## Cyp2j11 Cytochrome P450, family 2, subfamily j, polypeptide 11 in Mus musculus

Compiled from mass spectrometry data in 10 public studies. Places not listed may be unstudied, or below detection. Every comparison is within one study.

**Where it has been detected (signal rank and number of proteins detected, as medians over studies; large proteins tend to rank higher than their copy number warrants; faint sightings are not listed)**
* kidney tubules: rank 2100 of 6100 (2 studies, 1800 to 2400)
* kidney: rank 3100 of 7300 (6 studies, 1200 to 4500)
* liver: rank 7000 of 11000 (1 study)
* brain: rank 7400 of 11000 (1 study)

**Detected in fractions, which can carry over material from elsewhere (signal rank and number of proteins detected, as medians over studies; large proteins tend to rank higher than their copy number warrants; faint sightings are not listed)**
* kidney, integral membranes: rank 460 of 1700 (1 study)
* kidney, extracted fraction: rank 680 of 2300 (1 study)

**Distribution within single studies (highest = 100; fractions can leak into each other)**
* kidney 100, liver 19, brain 17

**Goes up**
* kidney of C57BL/6J mice; 4 weeks vs 1 week of age: 4.2x (n=10)

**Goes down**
* kidney of mice with hepatocyte-specific Uox deletion and control mice; liver-specific Uox knockout vs control: 1.9x (n=6)

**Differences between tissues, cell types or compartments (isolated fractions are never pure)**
* Mus musculus; kidney vs brain: 5.7x higher (n=2)